# Os05g0558400 (Branched-chain-amino-acid aminotransferase), Oryza sativa

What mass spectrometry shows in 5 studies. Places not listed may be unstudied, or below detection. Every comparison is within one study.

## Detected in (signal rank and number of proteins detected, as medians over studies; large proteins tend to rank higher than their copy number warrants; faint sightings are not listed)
  seed — rank 820 of 6000 (1 study)
  seedling — rank 1200 of 4200 (1 study)
  leaf — rank 1900 of 7800 (3 studies, 1200 to 3200)
  shoot — rank 1600 of 4300 (1 study)
  shoot (Oryza sativa with Rhizoctonia solani) — rank 1700 of 4300 (1 study)

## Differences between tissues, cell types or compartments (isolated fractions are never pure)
  seed vs leaf [Oryza sativa]: 2x higher (n=3)